Polar metabolites in proximal small intestine contents of control mice

These are luminal contents from the proximal small intestine of C57BL/6 mice given vehicle drinking water for 24 hours. They served as untreated controls in a study of amoxicillin, a beta-lactam antibiotic, across the gastrointestinal tract. Metabolites were measured by untargeted reversed-phase LC-MS/MS in positive ion mode, using an early-eluting method suited to polar small molecules.

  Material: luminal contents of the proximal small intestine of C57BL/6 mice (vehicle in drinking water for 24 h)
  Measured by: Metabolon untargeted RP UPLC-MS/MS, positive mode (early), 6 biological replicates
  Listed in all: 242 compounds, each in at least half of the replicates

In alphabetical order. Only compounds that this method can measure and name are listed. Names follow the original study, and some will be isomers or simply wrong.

1-Methyl-4-imidazoleacetic acid; 1-Methyladenine; 1-Methyladenosine; 1-Methylhistidine; 1-Methylnicotinamide; 1-Pyrroline-5-carboxylic acid; 1-Ribosylimidazoleacetic acid (tentative); 2'-CMP or 3'-CMP: found in 3 of 6; 2'-O-Methylcytidine; 2-Aminophenol; 2-Hydroxyglutaric acid; 2-Oxoarginine (tentative); 3-Amino-2-piperidone; 3-Aminoisobutyric acid; 3-Hydroxyisovalerylcarnitine; 3-Methylcytidine; 3-Methylhistidine; 3-Ureidopropionic acid; 4-Guanidinobutanoic acid; 4-Methyl-5-thiazoleethanol; 5'-Methylthioadenosine; 5-Aminovaleric acid; 5-Hydroxyindoleacetic acid: found in 5 of 6; 5-Hydroxylysine; 5-Methyl-2'-deoxycytidine; 5-Methylcytosine; 7-Methylguanine.
Adenine; Adenosine; ADMA or SDMA; Agmatine: found in 5 of 6; Ala-Leu-Ala; Alanine; Alanylhistidine; Alanylleucine; Alanyllysine; Alanylproline; alpha-Glutamylglutamic acid; AMP; Anserine; Arginine; Argininic acid (tentative); Argininosuccinic acid; Ascorbic acid; Asp-Asp; Asparagine; Aspartic acid; beta-Alanine; Betaine; Betonicine; Cadaverine: found in 4 of 6; CAR 2:0; CAR 3:0; CAR 3:0;DC.
CAR 4:0; CAR 4:0;OH; CAR 5:0; CAR 5:0;DC; CAR 6:0: found in 5 of 6; CAR 6:0;DC; Carboxyethyl-GABA; Carboxymethylproline; Carnitine; Choline; cis-Urocanic acid; Citrulline; CMP; Creatine; Creatinine; Cyclo(His-Pro); Cystathionine; Cysteine; Cysteine-glutathione disulfide; Cysteinesulfinic acid; Cysteinylglycine; Cysteinylglycine disulfide (tentative); Cystine; Cytidine; Cytosine; dAMP; dCMP.
Deoxyadenosine: found in 5 of 6; Deoxycarnitine; Deoxycytidine; dGMP; Diacetylchitobiose: found in 5 of 6; Diaminopimelic acid; Dihydrobiopterin; Dimethylglycine; Dipicolinic acid; Ectoine: found in 5 of 6; Ergothioneine; Formiminoglutamic acid; Fructosyllysine; Galactosylhydroxylysine: found in 5 of 6; gamma-Glutamyl-epsilon-lysine; gamma-Glutamylalanine; gamma-Glutamylcitrulline (tentative); gamma-Glutamylcysteine; gamma-Glutamylglutamic acid; gamma-Glutamylglutamine; gamma-Glutamylglycine; gamma-Glutamylhistidine; gamma-Glutamylisoleucine (tentative); gamma-Glutamylleucine; gamma-Glutamyllysine; gamma-Glutamylmethionine; gamma-Glutamylphenylalanine.
gamma-Glutamylserine; gamma-Glutamylthreonine; gamma-Glutamyltryptophan; Glutamic acid; Glutamic acid 5-methyl ester; Glutamine; Glutaminylleucine; Glutathione; Glycerol 3-phosphate; Glycerophosphocholine; Glycerophosphoethanolamine; Glycerophosphoglycerol; Glycerophosphoinositol (tentative); Glycerophosphoserine (tentative); Glycine; Glycylisoleucine; Glycylleucine; Glycylproline; Glycylvaline; GMP; Guanidoacetic acid; Hercynine (tentative); Histidylalanine; Homocitrulline; Homostachydrine (tentative); Hydroxymethylpyrimidine; Hydroxytrimethyllysine (tentative).
Hypotaurine; Imidazoleacetic acid; Imidazolelactic acid; Imidazolepropionic acid; Inosine; Isoleucine; Kynurenine; Leucine; Leucylglutamine (tentative); Leucylglycine; Lys-Leu; Lysine; Lysylalanine; Methionine; Methionine sulfone; Methionine sulfoxide; Methylguanidine; Methylphosphate; N,N-Dimethyl-Pro-Pro: found in 4 of 6; N,N-Dimethylalanine: found in 4 of 6; N-Acetyl-1-methylhistidine (tentative): found in 3 of 6; N-Acetylarginine; N-Acetylasparagine; N-Acetylcadaverine; N-Acetylcitrulline; N-Acetylcysteine; N-Acetylglucosamine or N-Acetylgalactosamine.
N-Acetylglutamic acid; N-Acetylhistamine; N-Acetylhistidine; N-Acetylisoputreanine; N-Acetylmethionine sulfoxide; N-Acetylneuraminic acid; N-Acetylproline; N-Acetylputrescine; N-Acetylserine; N-alpha-Acetylornithine; N-Carbamoylputrescine: found in 3 of 6; N-Methyl-GABA; N-Methylproline; N-Monomethylarginine; N1,N10-Dicoumaroylspermidine: found in 4 of 6; N1-Acetylspermidine; N1-Methyl-2-pyridone-5-carboxamide: found in 5 of 6; N1-Methyl-4-pyridone-3-carboxamide; N2,N2-Dimethylguanosine; N6,N6,N6-Trimethyllysine; N6,N6-Dimethyllysine; N6-Carboxymethyllysine; N6-Methyllysine; NAD+; Nicotianamine; Nicotinamide; Nicotinamide N-oxide.
Nicotinamide riboside; Nicotinic acid; Nicotinic acid riboside; o-Tyrosine; Ornithine; Oxindolylalanine; Pantetheine: found in 5 of 6; Pantothenic acid; Phe-Ala; Phe-Gly; Phenethylamine; Phenylalanine; Phosphate; Phosphocholine; Phosphoethanolamine; Piperidine: found in 4 of 6; Proline; Prolylalanine; Prolylglycine; Prolylproline; Putrescine: found in 5 of 6; Pyridoxal; Pyridoxamine; Pyrraline; Quinolinic acid: found in 4 of 6; Riboflavin; S-Methylcysteine.
Sarcosine: found in 4 of 6; Serine; Spermidine; Stachydrine; Succinylcarnitine; Taurine; Tauromuricholic acid; Thiamine; Thioproline; Threonine; Threonylphenylalanine; trans-4-Hydroxyproline; Trigonelline; Trimethylamine N-oxide; Tryptophan; Tryptophylglycine; Tyrosine; UMP; Uracil; Urea: found in 5 of 6; Uric acid; Urocanic acid; Valine; Valylglutamine; Xanthine; Xanthurenic acid.

The list includes tauromuricholic acid, the dominant taurine-conjugated bile acid in mice, delivered with bile into the upper small intestine. It also holds a wide range of gamma-glutamyl dipeptides together with glutathione, cysteine and cystine.